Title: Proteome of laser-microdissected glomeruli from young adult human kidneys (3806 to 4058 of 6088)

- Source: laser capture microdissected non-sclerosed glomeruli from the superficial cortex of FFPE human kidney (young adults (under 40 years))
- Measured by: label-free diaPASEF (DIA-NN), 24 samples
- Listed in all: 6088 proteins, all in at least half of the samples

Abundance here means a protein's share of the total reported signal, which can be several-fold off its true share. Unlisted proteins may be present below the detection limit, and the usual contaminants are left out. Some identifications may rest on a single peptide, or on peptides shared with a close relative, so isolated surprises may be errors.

gene	description	abundance (ppm)	seen_in
CPOX	Oxygen-dependent coproporphyrinogen-III oxidase, mitochondrial	23	24/24
HAO2	2-Hydroxyacid oxidase 2	23	19/24
DHODH	Dihydroorotate dehydrogenase (quinone), mitochondrial	23	24/24
ITPRID2	Protein ITPRID2	23	24/24
TIMP1	Metalloproteinase inhibitor 1	23	24/24
HTATIP2	Protein HTATIP2	23	24/24
CMIP	C-Maf-inducing protein	23	23/24
POLR2K	DNA-directed RNA polymerases I, II, and III subunit RPABC4	23	22/24
RIPK1	Receptor-interacting serine/threonine-protein kinase 1	23	24/24
GCSH	Glycine cleavage system H protein, mitochondrial	23	23/24
MRPL1	Large ribosomal subunit protein uL1m	23	23/24
FAT1	Protocadherin Fat 1	23	22/24
ZFR	Zinc finger RNA-binding protein	23	24/24
UBE2D1	Ubiquitin-conjugating enzyme E2 D1	23	23/24
XYLB	Xylulose kinase	23	24/24
SMTN	Smoothelin	23	24/24
SEMA3B	Semaphorin-3B	23	23/24
CTDSPL	CTD small phosphatase-like protein	23	24/24
EFL1	Elongation factor-like GTPase 1	23	24/24
NR3C1	Glucocorticoid receptor	23	24/24
ARFGAP3	ADP-ribosylation factor GTPase-activating protein 3	23	24/24
COL5A3	Collagen alpha-3(V) chain	23	22/24
IGFBP3	Insulin-like growth factor-binding protein 3	23	23/24
TRIP4	Activating signal cointegrator 1	23	24/24
LSP1	Lymphocyte-specific protein 1	23	24/24
RBM15	RNA-binding protein 15	23	24/24
TGFBR2	TGF-beta receptor type-2	23	24/24
HINT3	Adenosine 5'-monophosphoramidase HINT3	23	24/24
LRATD2	Protein LRATD2	23	24/24
INPP5A	Inositol polyphosphate-5-phosphatase A	23	23/24
STK11IP	Serine/threonine-protein kinase 11-interacting protein	23	22/24
ADGRF5	Adhesion G protein-coupled receptor F5	23	24/24
EMC4	ER membrane protein complex subunit 4	23	24/24
OLFML2A	Olfactomedin-like protein 2A	23	22/24
GRB10	Growth factor receptor-bound protein 10	23	24/24
MKRN2	E3 ubiquitin-protein ligase makorin-2	23	24/24
STRN3	Striatin-3	23	24/24
NAGLU	Alpha-N-acetylglucosaminidase	23	24/24
ANK2	Ankyrin-2	23	24/24
CIAO1	Probable cytosolic iron-sulfur protein assembly protein CIAO1	23	23/24
TACC1	Transforming acidic coiled-coil-containing protein 1	23	23/24
HECW2	E3 ubiquitin-protein ligase HECW2	23	24/24
TRIM47	E3 ubiquitin-protein ligase TRIM47	23	24/24
C12orf57	Protein C10	23	24/24
GABPA	GA-binding protein alpha chain	23	24/24
MPZL1	Myelin protein zero-like protein 1	23	23/24
HEATR1	HEAT repeat-containing protein 1	23	24/24
SPECC1	Cytospin-B	23	24/24
TBXAS1	Thromboxane-A synthase	23	24/24
CNOT9	CCR4-NOT transcription complex subunit 9	23	24/24
UBA5	Ubiquitin-like modifier-activating enzyme 5	23	24/24
MTMR1	Phosphatidylinositol-3-phosphate phosphatase MTMR1	23	22/24
NUP88	Nuclear pore complex protein Nup88	23	24/24
BRIX1	Ribosome biogenesis protein BRX1 homolog	23	22/24
CRLF3	Cytokine receptor-like factor 3	23	24/24
VPS37A	Vacuolar protein sorting-associated protein 37A	23	24/24
MRPL54	Large ribosomal subunit protein mL54	23	24/24
GOLGA2	Golgin subfamily A member 2	23	24/24
HGH1	Protein HGH1 homolog	23	24/24
RABGEF1	Rab5 GDP/GTP exchange factor	23	24/24
FILIP1L	Filamin A-interacting protein 1-like	23	24/24
PTGES2	Prostaglandin E synthase 2	23	24/24
TRMT10C	tRNA methyltransferase 10 homolog C	23	24/24
UBE2O	(E3-independent) E2 ubiquitin-conjugating enzyme	22	24/24
TRIM2	Tripartite motif-containing protein 2	22	23/24
HM13	Signal peptide peptidase	22	24/24
MRPS24	Small ribosomal subunit protein uS3m	22	24/24
COG4	Conserved oligomeric Golgi complex subunit 4	22	24/24
PNKP	Bifunctional polynucleotide phosphatase/kinase	22	24/24
TRAFD1	TRAF-type zinc finger domain-containing protein 1	22	23/24
NOTCH3	Neurogenic locus notch homolog protein 3	22	24/24
ARFGEF1	Brefeldin A-inhibited guanine nucleotide-exchange protein 1	22	24/24
CPSF2	Cleavage and polyadenylation specificity factor subunit 2	22	24/24
KIF1B	Kinesin-like protein KIF1B	22	23/24
HMOX1	Heme oxygenase 1	22	24/24
TMEM51	Transmembrane protein 51	22	24/24
DECR2	Peroxisomal 2,4-dienoyl-CoA reductase [(3E)-enoyl-CoA-producing]	22	24/24
GPC6	Glypican-6	22	24/24
MRPL39	Large ribosomal subunit protein mL39	22	24/24
SMYD5	Protein-lysine N-trimethyltransferase SMYD5	22	24/24
TMPPE	Transmembrane protein with metallophosphoesterase domain	22	24/24
FAM91A1	Protein FAM91A1	22	24/24
MRPL21	Large ribosomal subunit protein bL21m	22	24/24
PLEKHA7	Pleckstrin homology domain-containing family A member 7	22	24/24
PRG3	Proteoglycan 3	22	23/24
CHRAC1	Chromatin accessibility complex protein 1	22	24/24
NAA50	N-alpha-acetyltransferase 50	22	24/24
TPBG	Trophoblast glycoprotein	22	24/24
MAP7	Ensconsin	22	24/24
MTFR1L	Mitochondrial fission regulator 1-like	22	24/24
NCBP3	Nuclear cap-binding protein subunit 3	22	24/24
AFMID	Kynurenine formamidase	22	24/24
SLC25A36	Solute carrier family 25 member 36	22	24/24
ADPRH	ADP-ribosylhydrolase ARH1	22	24/24
SEPHS2	Selenide, water dikinase 2	22	23/24
STAB1	Stabilin-1	22	24/24
DAP3	Small ribosomal subunit protein mS29	22	24/24
BTN3A3	Butyrophilin subfamily 3 member A3	22	17/24
STK4	Serine/threonine-protein kinase 4	22	24/24
XPNPEP3	Xaa-Pro aminopeptidase 3	22	23/24
UGT1A6	UDP-glucuronosyltransferase 1A6	22	21/24
ZFYVE16	Zinc finger FYVE domain-containing protein 16	22	23/24
NCBP1	Nuclear cap-binding protein subunit 1	22	24/24
STK26	Serine/threonine-protein kinase 26	22	24/24
STARD7	StAR-related lipid transfer protein 7, mitochondrial	22	24/24
DDB2	DNA damage-binding protein 2	22	23/24
TGFB1	Transforming growth factor beta-1 proprotein	22	24/24
SFXN5	Sideroflexin-5	22	24/24
GATAD2B	Transcriptional repressor p66-beta	22	24/24
MAN1A1	Mannosyl-oligosaccharide 1,2-alpha-mannosidase IA	22	23/24
METTL16	RNA N(6)-adenosine-methyltransferase METTL16	22	24/24
NECAB1	N-terminal EF-hand calcium-binding protein 1	22	21/24
ABR	Active breakpoint cluster region-related protein	22	24/24
ARL6IP4	ADP-ribosylation factor-like protein 6-interacting protein 4	22	24/24
SYNE3	Nesprin-3	22	23/24
LAGE3	EKC/KEOPS complex subunit LAGE3	22	16/24
FETUB	Fetuin-B	22	24/24
CSNK1G3	Casein kinase I isoform gamma-3	22	24/24
COMMD3	COMM domain-containing protein 3	22	24/24
TRIP12	E3 ubiquitin-protein ligase TRIP12	22	24/24
WFDC12	WAP four-disulfide core domain protein 12	22	24/24
MRPL9	Large ribosomal subunit protein bL9m	22	24/24
CTPS1	CTP synthase 1	22	24/24
SHC1	SHC-transforming protein 1	22	24/24
YIPF6	Protein YIPF6	22	23/24
GGA1	ADP-ribosylation factor-binding protein GGA1	22	24/24
DDX54	ATP-dependent RNA helicase DDX54	22	24/24
SLC67A1	Solute carrier family 67 member A1	22	24/24
NARS2	Asparaginyl-tRNA synthetase	22	23/24
CDC14A	Dual specificity protein phosphatase CDC14A	22	23/24
TPK1	Thiamine pyrophosphokinase 1	22	22/24
USP11	Ubiquitin carboxyl-terminal hydrolase 11	22	24/24
TMEM87A	Transmembrane protein 87A	22	22/24
APOF	Apolipoprotein F	22	23/24
COX7A1	Cytochrome c oxidase subunit 7A1, mitochondrial	22	23/24
SCAF8	SR-related and CTD-associated factor 8	22	24/24
RPA2	Replication protein A 32 kDa subunit	22	24/24
SEH1L	Nucleoporin SEH1	22	24/24
PPP2CA	Serine/threonine-protein phosphatase 2A catalytic subunit alpha isoform	22	22/24
COBLL1	Cordon-bleu protein-like 1	22	23/24
RBM5	RNA-binding protein 5	22	24/24
NELFB	Negative elongation factor B	22	24/24
VNN1	Pantetheinase	22	22/24
CASP4	Caspase-4	22	22/24
AUP1	Lipid droplet-regulating VLDL assembly factor AUP1	22	24/24
CA12	Carbonic anhydrase 12	22	23/24
ITGB8	Integrin beta-8	22	24/24
WDR7	WD repeat-containing protein 7	22	24/24
LGALS2	Galectin-2	22	24/24
CBX5	Chromobox protein homolog 5	22	24/24
LRRC45	Leucine-rich repeat-containing protein 45	22	23/24
YIPF4	Protein YIPF4	22	24/24
PPM1H	Protein phosphatase 1H	22	23/24
NEDD4	E3 ubiquitin-protein ligase NEDD4	22	24/24
SLC25A42	Mitochondrial coenzyme A transporter SLC25A42	22	19/24
KHDRBS3	KH domain-containing, RNA-binding, signal transduction-associated protein 3	22	24/24
ENPP4	Bis(5'-adenosyl)-triphosphatase ENPP4	22	23/24
PDPK1	3-phosphoinositide-dependent protein kinase 1	22	24/24
TYK2	Non-receptor tyrosine-protein kinase TYK2	22	24/24
MAN2A1	Alpha-mannosidase 2	22	24/24
RBSN	Rabenosyn-5	21	24/24
TIMM13	Mitochondrial import inner membrane translocase subunit Tim13	21	24/24
HSF1	Heat shock factor protein 1	21	24/24
FXN	Frataxin, mitochondrial	21	23/24
CDK4	Cyclin-dependent kinase 4	21	24/24
USP39	Ubiquitin carboxyl-terminal hydrolase 39	21	24/24
LOXL2	Lysyl oxidase homolog 2	21	21/24
WDR82	WD repeat-containing protein 82	21	24/24
EXOC3L4	Exocyst complex component 3-like protein 4	21	19/24
PIP4P2	Type 2 phosphatidylinositol 4,5-bisphosphate 4-phosphatase	21	22/24
TUBAL3	Tubulin alpha chain-like 3	21	23/24
PHKA2	Phosphorylase b kinase regulatory subunit alpha, liver isoform	21	24/24
RETSAT	All-trans-retinol 13,14-reductase	21	24/24
GGPS1	Geranylgeranyl pyrophosphate synthase	21	24/24
NUFIP2	FMR1-interacting protein NUFIP2	21	24/24
TRIM56	E3 ubiquitin-protein ligase TRIM56	21	24/24
SUPT5H	Transcription elongation factor SPT5	21	24/24
ATP9A	Probable phospholipid-transporting ATPase IIA	21	22/24
SMNDC1	Survival of motor neuron-related-splicing factor 30	21	24/24
CRYZL1	Quinone oxidoreductase-like protein 1	21	24/24
TTC28	Tetratricopeptide repeat protein 28	21	24/24
PLEKHG3	Pleckstrin homology domain-containing family G member 3	21	24/24
TPPP	Tubulin polymerization-promoting protein	21	23/24
FMO4	Dimethylaniline monooxygenase [N-oxide-forming] 4	21	24/24
NFIA	Nuclear factor 1 A-type	21	24/24
UBE2A	Ubiquitin-conjugating enzyme E2 A	21	21/24
XAB2	Pre-mRNA-splicing factor SYF1	21	24/24
SULT1C2	Sulfotransferase 1C2	21	24/24
PAM	Peptidyl-glycine alpha-amidating monooxygenase	21	22/24
STAM	Signal transducing adapter molecule 1	21	24/24
HARS2	Histidine--tRNA ligase, mitochondrial	21	17/24
GTPBP4	GTP-binding protein 4	21	24/24
MCMBP	Mini-chromosome maintenance complex-binding protein	21	24/24
COQ8A	Atypical kinase COQ8A, mitochondrial	21	24/24
TERF2IP	Telomeric repeat-binding factor 2-interacting protein 1	21	24/24
FIBP	Acidic fibroblast growth factor intracellular-binding protein	21	24/24
ZC3H7B	Zinc finger CCCH domain-containing protein 7B	21	24/24
EGLN1	Egl nine homolog 1	21	24/24
ZC3HC1	Zinc finger C3HC-type protein 1	21	24/24
UFSP2	Ufm1-specific protease 2	21	24/24
SPECC1L	Cytospin-A	21	24/24
TGOLN2	Trans-Golgi network integral membrane protein 2	21	24/24
RANBP10	Ran-binding protein 10	21	24/24
ISCA2	Iron-sulfur cluster assembly 2 homolog, mitochondrial	21	24/24
CARS2	Probable cysteine--tRNA ligase, mitochondrial	21	24/24
TBC1D4	TBC1 domain family member 4	21	24/24
ENTPD5	Nucleoside diphosphate phosphatase ENTPD5	21	24/24
AARS2	Alanine--tRNA ligase, mitochondrial	21	24/24
BCAS3	BCAS3 microtubule associated cell migration factor	21	24/24
IPO4	Importin-4	21	24/24
NUP188	Nucleoporin NUP188	21	23/24
DHX38	Pre-mRNA-splicing factor ATP-dependent RNA helicase PRP16	21	24/24
MRPS6	Small ribosomal subunit protein bS6m	21	24/24
TBK1	Serine/threonine-protein kinase TBK1	21	24/24
MTMR10	Myotubularin-related protein 10	21	24/24
ZNF326	DBIRD complex subunit ZNF326	21	24/24
DIDO1	Death-inducer obliterator 1	21	24/24
UNC5B	Netrin receptor UNC5B	21	24/24
XPC	DNA repair protein complementing XP-C cells	21	24/24
USP8	Ubiquitin carboxyl-terminal hydrolase 8	21	24/24
PCIF1	mRNA (2'-O-methyladenosine-N(6)-)-methyltransferase	21	23/24
SURF1	Surfeit locus protein 1	21	24/24
PAPOLA	Poly(A) polymerase alpha	21	24/24
CTR9	RNA polymerase-associated protein CTR9 homolog	21	24/24
PIK3R1	Phosphatidylinositol 3-kinase regulatory subunit alpha	21	24/24
CLPTM1L	Lipid scramblase CLPTM1L	21	24/24
ARL6IP1	ADP-ribosylation factor-like protein 6-interacting protein 1	21	24/24
CTDP1	RNA polymerase II subunit A C-terminal domain phosphatase	21	24/24
MGP	Matrix Gla protein	21	24/24
HSPA4L	Heat shock 70 kDa protein 4L	21	24/24
MTA1	Metastasis-associated protein MTA1	21	24/24
TSC2	Tuberin	21	24/24
STX16	Syntaxin-16	21	22/24
KLHL42	Kelch-like protein 42	21	24/24
NSDHL	Sterol-4-alpha-carboxylate 3-dehydrogenase, decarboxylating	21	24/24
DHRS11	Dehydrogenase/reductase SDR family member 11	21	24/24
TMLHE	Trimethyllysine dioxygenase, mitochondrial	21	24/24
ATG9A	Autophagy-related protein 9A	21	24/24
SLPI	Antileukoproteinase	21	24/24
TBL2	Transducin beta-like protein 2	21	24/24
PXMP2	Peroxisomal membrane protein 2	21	24/24
NR2F2	COUP transcription factor 2	21	23/24
ABHD12	Lysophosphatidylserine lipase ABHD12	21	24/24
ARAP3	Arf-GAP with Rho-GAP domain, ANK repeat and PH domain-containing protein 3	21	24/24
PLCH1	1-phosphatidylinositol 4,5-bisphosphate phosphodiesterase eta-1	21	16/24
MGST3	Glutathione S-transferase 3, mitochondrial	21	24/24
ANKHD1	Ankyrin repeat and KH domain-containing protein 1	21	24/24
NUP85	Nuclear pore complex protein Nup85	21	24/24
USE1	Vesicle transport protein USE1	21	24/24
POLDIP2	Polymerase delta-interacting protein 2	21	24/24
GGA2	ADP-ribosylation factor-binding protein GGA2	21	24/24
NXF1	Nuclear RNA export factor 1	21	24/24
FRAS1	Extracellular matrix organizing protein FRAS1	21	23/24